Protein content of drug-sensitive human A375 melanoma cell spheroids (1 to 236 of 3791)

A375 is a human melanoma cell line carrying an activating BRAF mutation, which drives growth through the MEK1/2–ERK1/2 kinase pathway. Here the drug-sensitive parent cells were grown as three-dimensional spheroids in ultra-low-attachment plates rather than as flat monolayers. Whole spheroids were pooled and lysed for label-free proteomics. They serve as the untreated baseline for cells made resistant to the BRAF inhibitor vemurafenib (PLX4032) and the MEK1/2 inhibitor selumetinib (AZD6244).

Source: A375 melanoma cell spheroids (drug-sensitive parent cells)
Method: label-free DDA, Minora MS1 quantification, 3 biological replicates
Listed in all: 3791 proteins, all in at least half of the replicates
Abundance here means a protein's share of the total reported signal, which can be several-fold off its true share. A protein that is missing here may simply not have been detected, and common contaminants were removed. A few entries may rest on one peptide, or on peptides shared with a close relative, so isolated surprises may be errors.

Vimentin (VIM) [P08670]: 41000 ppm; Glyceraldehyde-3-phosphate dehydrogenase (GAPDH) [P04406]: 38000 ppm; Alpha-enolase (ENO1) [P06733]: 24000 ppm; Histone H4 (H4C1) [P62805]: 21000 ppm; Actin, cytoplasmic 1 (ACTB) [P60709]: 21000 ppm; Histone H2B type 2-E (H2BC21) [Q16778]: 16000 ppm; Pyruvate kinase PKM (PKM) [P14618]: 16000 ppm; Heat shock protein HSP 90-beta (HSP90AB1) [P08238]: 15000 ppm.
Elongation factor 1-alpha 1 (EEF1A1) [P68104]: 14000 ppm; Heat shock cognate 71 kDa protein (HSPA8) [P11142]: 12000 ppm; Tubulin beta chain (TUBB) [P07437]: 11000 ppm; Histone H2AX (H2AX) [P16104]: 11000 ppm; Prelamin-A/C (LMNA) [P02545]: 8400 ppm; Tubulin alpha-1C chain (TUBA1C) [Q9BQE3]: 8200 ppm; Phosphoglycerate kinase 1 (PGK1) [P00558]: 7800 ppm; Peptidyl-prolyl cis-trans isomerase A (PPIA) [P62937]: 7800 ppm.
Endoplasmin (HSP90B1) [P14625]: 7700 ppm; Fructose-bisphosphate aldolase A (ALDOA) [P04075]: 7500 ppm; Elongation factor 2 (EEF2) [P13639]: 7200 ppm; Histone H3.1 (H3C1) [P68431]: 6800 ppm; Triosephosphate isomerase (TPI1) [P60174]: 6700 ppm; L-lactate dehydrogenase A chain (LDHA) [P00338]: 6600 ppm; Heterogeneous nuclear ribonucleoproteins A2/B1 (HNRNPA2B1) [P22626]: 6200 ppm; Nucleophosmin (NPM1) [P06748]: 6100 ppm.
Cofilin-1 (CFL1) [E9PK25]: 5800 ppm; 60 kDa heat shock protein, mitochondrial (HSPD1) [P10809]: 5800 ppm; Aspartate aminotransferase, mitochondrial (GOT2) [P00505]: 5800 ppm; Endoplasmic reticulum chaperone BiP (HSPA5) [P11021]: 5600 ppm; Histone H2A type 3 (H2AC25) [Q7L7L0]: 5300 ppm; Annexin A1 (ANXA1) [P04083]: 5200 ppm; Plectin (PLEC) [Q15149]: 4700 ppm; Pyruvate dehydrogenase E1 component subunit alpha, somatic form, mitochondrial (PDHA1) [P08559]: 4300 ppm.
Glycogen phosphorylase, brain form (PYGB) [P11216]: 4300 ppm; Clathrin heavy chain (CLTC) [A0A087WVQ6]: 4200 ppm; DNA-dependent protein kinase catalytic subunit (PRKDC) [P78527]: 4000 ppm; Heterogeneous nuclear ribonucleoprotein U (HNRNPU) [Q00839]: 4000 ppm; Heterogeneous nuclear ribonucleoprotein K (HNRNPK) [P61978]: 3900 ppm; Peroxiredoxin-1 (PRDX1) [Q06830]: 3900 ppm; Heterogeneous nuclear ribonucleoprotein A1 (HNRNPA1) [P09651]: 3900 ppm; Alpha-actinin-4 (ACTN4) [O43707]: 3800 ppm.
Calreticulin (CALR) [P27797]: 3700 ppm; Profilin-1 (PFN1) [P07737]: 3600 ppm; Protein disulfide-isomerase A3 (PDIA3) [P30101]: 3500 ppm; Transketolase (TKT) [P29401]: 3500 ppm; L-lactate dehydrogenase B chain (LDHB) [P07195]: 3400 ppm; Ubiquitin-ribosomal protein eS31 fusion protein (RPS27A) [P62979]: 3400 ppm; Gelsolin (GSN) [A0A0A0MT01]: 3200 ppm; Malate dehydrogenase, mitochondrial (MDH2) [P40926]: 3200 ppm.
Eukaryotic initiation factor 4A-I (EIF4A1) [P60842]: 3100 ppm; Neutral alpha-glucosidase AB (GANAB) [Q14697]: 3000 ppm; Fatty acid synthase (FASN) [P49327]: 3000 ppm; Heat shock protein HSP 90-alpha (HSP90AA1) [P07900]: 3000 ppm; ATP synthase F(1) complex subunit beta, mitochondrial (ATP5F1B) [P06576]: 2900 ppm; Beta-actin-like protein 2 (ACTBL2) [Q562R1]: 2900 ppm; Peptidyl-prolyl cis-trans isomerase B (PPIB) [P23284]: 2800 ppm; Histone H1.2 (H1-2) [P16403]: 2700 ppm.
Nucleoside diphosphate kinase (NME1-NME2) [Q32Q12]: 2600 ppm; Small ribosomal subunit protein RACK1 (RACK1) [P63244]: 2600 ppm; Ubiquitin-like modifier-activating enzyme 1 (UBA1) [P22314]: 2600 ppm; Nucleolin (NCL) [P19338]: 2600 ppm; Histone H2B type 2-F (H2BC18) [Q5QNW6]: 2500 ppm; Phosphoglycerate mutase 1 (PGAM1) [P18669]: 2500 ppm; ADP/ATP translocase 2 (SLC25A5) [P05141]: 2500 ppm; Transitional endoplasmic reticulum ATPase (VCP) [P55072]: 2500 ppm.
Heterogeneous nuclear ribonucleoprotein M (HNRNPM) [P52272]: 2500 ppm; Large ribosomal subunit protein uL4 (RPL4) [P36578]: 2400 ppm; Neuroblast differentiation-associated protein AHNAK (AHNAK) [Q09666]: 2400 ppm; Small ribosomal subunit protein uS3 (RPS3) [P23396]: 2400 ppm; Protein disulfide-isomerase (P4HB) [P07237]: 2400 ppm; ATP synthase F(1) complex subunit alpha, mitochondrial (ATP5F1A) [P25705]: 2300 ppm; ATP-dependent RNA helicase A (DHX9) [Q08211]: 2300 ppm; Heterogeneous nuclear ribonucleoproteins C1/C2 (HNRNPC) [B4DY08]: 2100 ppm.
Annexin A2 (ANXA2) [P07355]: 2100 ppm; Myosin-9 (MYH9) [P35579]: 2100 ppm; Filamin-A (FLNA) [P21333]: 2100 ppm; Talin-1 (TLN1) [Q9Y490]: 2100 ppm; Interleukin enhancer-binding factor 3 (ILF3) [Q12906]: 2100 ppm; Rab GDP dissociation inhibitor beta (GDI2) [P50395]: 2100 ppm; Cytoskeleton-associated protein 5 (CKAP5) [Q14008]: 2100 ppm; Elongation factor Tu, mitochondrial (TUFM) [P49411]: 2100 ppm.
Actin, alpha skeletal muscle (ACTA1) [P68133]: 2100 ppm; Glutathione S-transferase P (GSTP1) [P09211]: 2000 ppm; Annexin A5 (ANXA5) [P08758]: 2000 ppm; Polypyrimidine tract-binding protein 1 (PTBP1) [P26599]: 2000 ppm; Peroxiredoxin-6 (PRDX6) [P30041]: 1900 ppm; Large ribosomal subunit protein uL3 (RPL3) [P39023]: 1900 ppm; High mobility group protein B1 (HMGB1) [P09429]: 1900 ppm; Small ribosomal subunit protein eS1 (RPS3A) [P61247]: 1900 ppm.
Large ribosomal subunit protein eL6 (RPL6) [Q02878]: 1900 ppm; Lon protease homolog, mitochondrial (LONP1) [K7EKE6]: 1800 ppm; Heterogeneous nuclear ribonucleoprotein U-like protein 2 (HNRNPUL2) [Q1KMD3]: 1800 ppm; Large ribosomal subunit protein uL30 (RPL7) [P18124]: 1800 ppm; Small ribosomal subunit protein eS4, X isoform (RPS4X) [P62701]: 1800 ppm; Chondroitin sulfate proteoglycan 4 (CSPG4) [Q6UVK1]: 1800 ppm; Glucose-6-phosphate isomerase (GPI) [A0A0A0MTS2]: 1800 ppm; Nicotinamide phosphoribosyltransferase (NAMPT) [P43490]: 1800 ppm.
Non-selective voltage-gated ion channel VDAC1 (VDAC1) [P21796]: 1700 ppm; Stress-70 protein, mitochondrial (HSPA9) [P38646]: 1700 ppm; Poly(rC)-binding protein 1 (PCBP1) [Q15365]: 1600 ppm; Scaffold attachment factor B1 (SAFB) [Q15424]: 1600 ppm; T-complex protein 1 subunit delta (CCT4) [P50991]: 1600 ppm; Spectrin alpha chain, non-erythrocytic 1 (SPTAN1) [Q13813]: 1600 ppm; Eukaryotic translation initiation factor 5A (EIF5A) [I3L397]: 1600 ppm; Stomatin (STOM) [P27105]: 1600 ppm.
Splicing factor, proline- and glutamine-rich (SFPQ) [P23246]: 1600 ppm; T-complex protein 1 subunit beta (CCT2) [P78371]: 1600 ppm; Large ribosomal subunit protein eL8 (RPL7A) [P62424]: 1600 ppm; Protein disulfide-isomerase A6 (PDIA6) [Q15084]: 1600 ppm; Large ribosomal subunit protein uL10 (RPLP0) [P05388]: 1600 ppm; 14-3-3 protein zeta/delta (YWHAZ) [P63104]: 1500 ppm; Erlin-2 (ERLIN2) [O94905]: 1500 ppm; Stress-induced-phosphoprotein 1 (STIP1) [P31948]: 1500 ppm.
Inosine-5'-monophosphate dehydrogenase 2 (IMPDH2) [P12268]: 1500 ppm; Heterogeneous nuclear ribonucleoprotein L (HNRNPL) [P14866]: 1500 ppm; Heterogeneous nuclear ribonucleoprotein H (HNRNPH1) [P31943]: 1500 ppm; Small ribosomal subunit protein uS5 (RPS2) [P15880]: 1500 ppm; Transcription intermediary factor 1-beta (TRIM28) [Q13263]: 1400 ppm; GTP-binding nuclear protein Ran (RAN) [B5MDF5]: 1400 ppm; Fascin (FSCN1) [Q16658]: 1400 ppm; Elongation factor 1-gamma (EEF1G) [P26641]: 1400 ppm.
Hypoxia up-regulated protein 1 (HYOU1) [Q9Y4L1]: 1400 ppm; Small ribosomal subunit protein eS8 (RPS8) [P62241]: 1400 ppm; T-complex protein 1 subunit theta (CCT8) [P50990]: 1400 ppm; Protein disulfide-isomerase A4 (PDIA4) [P13667]: 1400 ppm; X-ray repair cross-complementing protein 6 (XRCC6) [P12956]: 1400 ppm; Large ribosomal subunit protein eL13 (RPL13) [P26373]: 1400 ppm; NAD(P) transhydrogenase, mitochondrial (NNT) [Q13423]: 1400 ppm; Spectrin beta chain, non-erythrocytic 1 (SPTBN1) [Q01082]: 1300 ppm.
T-complex protein 1 subunit gamma (CCT3) [B4DUR8]: 1300 ppm; Calnexin (CANX) [P27824]: 1300 ppm; Heat shock 70 kDa protein 4 (HSPA4) [P34932]: 1300 ppm; Small ribosomal subunit protein eS7 (RPS7) [P62081]: 1300 ppm; Tubulin beta-4B chain (TUBB4B) [P68371]: 1300 ppm; 14-3-3 protein epsilon (YWHAE) [P62258]: 1300 ppm; 60S ribosomal protein L5 (RPL5) [A0A2R8Y6J3]: 1300 ppm; Small ribosomal subunit protein uS13 (RPS18) [P62269]: 1300 ppm.
Probable ATP-dependent RNA helicase DDX17 (DDX17) [A0A1W2PQ51]: 1300 ppm; Heterogeneous nuclear ribonucleoprotein Q (SYNCRIP) [O60506]: 1200 ppm; Non-POU domain-containing octamer-binding protein (NONO) [Q15233]: 1200 ppm; 40S ribosomal protein S9 (RPS9) [A0A024R4M0]: 1200 ppm; Methanethiol oxidase (SELENBP1) [Q13228]: 1200 ppm; Dihydrolipoyl dehydrogenase, mitochondrial (DLD) [P09622]: 1200 ppm; T-complex protein 1 subunit epsilon (CCT5) [P48643]: 1200 ppm; Large ribosomal subunit protein uL11 (RPL12) [P30050]: 1200 ppm.
Glucosidase 2 subunit beta (PRKCSH) [K7ELL7]: 1200 ppm; Bifunctional glutamate/proline--tRNA ligase (EPRS1) [P07814]: 1200 ppm; Serine/arginine-rich-splicing factor 3 (SRSF3) [A0A087X2D0]: 1200 ppm; 60S ribosomal protein L18 (RPL18) [H0YHA7]: 1200 ppm; Staphylococcal nuclease domain-containing protein 1 (SND1) [Q7KZF4]: 1200 ppm; Tubulin alpha-1B chain (TUBA1B) [P68363]: 1200 ppm; S-methyl-5'-thioadenosine phosphorylase (MTAP) [Q13126]: 1200 ppm; Prohibitin-2 (PHB2) [Q99623]: 1200 ppm.
Melanoma-associated antigen 4 (MAGEA4) [P43358]: 1200 ppm; Serpin H1 (SERPINH1) [P50454]: 1200 ppm; Small ribosomal subunit protein uS9 (RPS16) [P62249]: 1100 ppm; Polyadenylate-binding protein 1 (PABPC1) [P11940]: 1100 ppm; Heat shock 70 kDa protein 1B (HSPA1B) [A0A0G2JIW1]: 1100 ppm; Heterogeneous nuclear ribonucleoprotein D-like (HNRNPDL) [O14979]: 1100 ppm; Very long-chain specific acyl-CoA dehydrogenase, mitochondrial (ACADVL) [P49748]: 1100 ppm; Moesin (MSN) [P26038]: 1100 ppm.
10 kDa heat shock protein, mitochondrial (HSPE1) [P61604]: 1100 ppm; Dolichyl-diphosphooligosaccharide--protein glycosyltransferase subunit 1 (RPN1) [P04843]: 1100 ppm; Cytoplasmic polyadenylation element-binding protein 1 (H3BNC9): 1100 ppm; T-complex protein 1 subunit eta (CCT7) [Q99832]: 1100 ppm; Sodium/potassium-transporting ATPase subunit alpha-1 (ATP1A1) [P05023]: 1100 ppm; Peptidyl-prolyl cis-trans isomerase FKBP10 (FKBP10) [Q96AY3]: 1100 ppm; Glial fibrillary acidic protein (GFAP) [A0A1W2PQU7]: 1100 ppm; Mitogen-activated protein kinase 1 (MAPK1) [P28482]: 1000 ppm.
Ras GTPase-activating-like protein IQGAP1 (IQGAP1) [P46940]: 1000 ppm; Proliferation-associated protein 2G4 (PA2G4) [Q9UQ80]: 1000 ppm; Cytoskeleton-associated protein 4 (CKAP4) [Q07065]: 1000 ppm; T-complex protein 1 subunit alpha (TCP1) [P17987]: 1000 ppm; Thioredoxin domain-containing protein 5 (TXNDC5) [Q8NBS9]: 1000 ppm; Trifunctional enzyme subunit alpha, mitochondrial (HADHA) [H0YFD6]: 1000 ppm; Malate dehydrogenase, cytoplasmic (MDH1) [P40925]: 1000 ppm; Large ribosomal subunit protein uL14 (RPL23) [P62829]: 1000 ppm.
Matrin-3 (MATR3) [A8MXP9]: 1000 ppm; X-ray repair cross-complementing protein 5 (XRCC5) [P13010]: 1000 ppm; Vacuolar protein sorting-associated protein 35 (VPS35) [Q96QK1]: 990 ppm; Tubulin beta-3 chain (TUBB3) [Q13509]: 990 ppm; Multifunctional procollagen lysine hydroxylase and glycosyltransferase LH3 (PLOD3) [O60568]: 990 ppm; ATP-dependent RNA helicase DDX39A (DDX39A) [O00148]: 990 ppm; Vinculin (VCL) [P18206]: 990 ppm; Cytoplasmic dynein 1 heavy chain 1 (DYNC1H1) [Q14204]: 960 ppm.
Neuropathy target esterase (PNPLA6) [A0A384DVU0]: 960 ppm; Protein SET (SET) [Q01105]: 950 ppm; T-complex protein 1 subunit zeta (CCT6A) [P40227]: 950 ppm; Coatomer subunit alpha (COPA) [P53621]: 950 ppm; Adenylyl cyclase-associated protein 1 (CAP1) [Q01518]: 940 ppm; Nestin (NES) [P48681]: 940 ppm; RNA-binding protein FUS (FUS) [P35637]: 930 ppm; Large ribosomal subunit protein uL1 (RPL10A) [P62906]: 930 ppm.
60S ribosomal protein L17 (RPL17) [J3KRX5]: 930 ppm; Parkinson disease protein 7 (PARK7) [Q99497]: 930 ppm; Transgelin-2 (TAGLN2) [P37802]: 920 ppm; Fatty acid CoA ligase Acsl3 (ACSL3) [O95573]: 910 ppm; 14-3-3 protein beta/alpha (YWHAB) [P31946]: 910 ppm; 60S ribosomal protein L23a (RPL23A) [K7EJV9]: 910 ppm; RuvB-like 1 (RUVBL1) [Q9Y265]: 910 ppm; Small ribosomal subunit protein eS25 (RPS25) [P62851]: 910 ppm.
Core histone macro-H2A.1 (MACROH2A1) [O75367]: 910 ppm; Large ribosomal subunit protein eL14 (RPL14) [P50914]: 910 ppm; Large ribosomal subunit protein eL27 (RPL27) [P61353]: 900 ppm; ATP-citrate synthase (ACLY) [P53396]: 900 ppm; 60S ribosomal protein L8 (RPL8) [E9PKZ0]: 900 ppm; Bifunctional phosphoribosylaminoimidazole carboxylase/phosphoribosylaminoimidazole succinocarboxamide synthetase (PAICS) [P22234]: 890 ppm; Beta-enolase (ENO3) [P13929]: 890 ppm; Sortilin-related receptor (SORL1) [Q92673]: 880 ppm.
40S ribosomal protein S5 (RPS5) [M0R0F0]: 880 ppm; Heat shock protein 105 kDa (HSPH1) [Q92598]: 880 ppm; ATP synthase peripheral stalk subunit OSCP, mitochondrial (ATP5PO) [P48047]: 880 ppm; Peroxiredoxin-2 (PRDX2) [P32119]: 870 ppm; Small ribosomal subunit protein eS6 (RPS6) [P62753]: 870 ppm; ATP-dependent 6-phosphofructokinase, platelet type (PFKP) [Q01813]: 870 ppm; Protein phosphatase 1G (PPM1G) [O15355]: 870 ppm; 14-3-3 protein gamma (YWHAG) [P61981]: 860 ppm.
Poly [ADP-ribose] polymerase 1 (PARP1) [P09874]: 850 ppm; Cullin-associated NEDD8-dissociated protein 1 (CAND1) [Q86VP6]: 850 ppm; Small ribosomal subunit protein uS17 (RPS11) [P62280]: 850 ppm; Alpha-actinin-1 (ACTN1) [P12814]: 840 ppm; Heterogeneous nuclear ribonucleoprotein D0 (HNRNPD) [Q14103]: 840 ppm; Large ribosomal subunit protein eL36 (RPL36) [Q9Y3U8]: 830 ppm; Ribosomal protein L15 (RPL15) [E7EQV9]: 830 ppm; Ras-related protein Rab-7a (RAB7A) [P51149]: 820 ppm.
Poly(rC)-binding protein 2 (PCBP2) [Q15366]: 820 ppm; Glutamine--tRNA ligase (QARS1) [P47897]: 820 ppm; Lamin-B1 (LMNB1) [P20700]: 820 ppm; Pre-mRNA-processing-splicing factor 8 (PRPF8) [Q6P2Q9]: 810 ppm; Choline transporter-like protein 1 (SLC44A1) [Q8WWI5]: 810 ppm; Tenascin (TNC) [P24821]: 810 ppm; Eukaryotic translation initiation factor 6 (EIF6) [P56537]: 810 ppm; 60S ribosomal protein L30 (RPL30) [E5RI99]: 810 ppm.
Beta-galactosidase (GLB1) [P16278]: 810 ppm; Calcyclin-binding protein (CACYBP) [Q9HB71]: 810 ppm; Dihydropyrimidinase-related protein 2 (DPYSL2) [Q16555]: 800 ppm; Y-box-binding protein 1 (YBX1) [P67809]: 800 ppm.

Vimentin, the intermediate filament typical of melanoma and other mesenchymal-like cells, heads the list. Glycolytic enzymes are prominent near the top: GAPDH, alpha-enolase, pyruvate kinase, phosphoglycerate kinase, aldolase A, triosephosphate isomerase and lactate dehydrogenase A. Core histones, chaperones and cytoskeletal proteins also rank high.